PXN (Paxillin), Chlorocebus sabaeus [A0A0D9S4H8]

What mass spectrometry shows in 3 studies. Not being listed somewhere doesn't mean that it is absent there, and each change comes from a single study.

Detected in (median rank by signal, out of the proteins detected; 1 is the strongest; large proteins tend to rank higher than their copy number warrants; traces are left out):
COS-7 cells: rank 2700 of 7900 (1 study)
Vero E6 cells: rank 2500 of 6100 (1 study)
Vero E6 cells (Chlorocebus sabaeus with Severe acute respiratory syndrome coronavirus 2): rank 2600 of 5300 (2 studies, 2400 to 2700)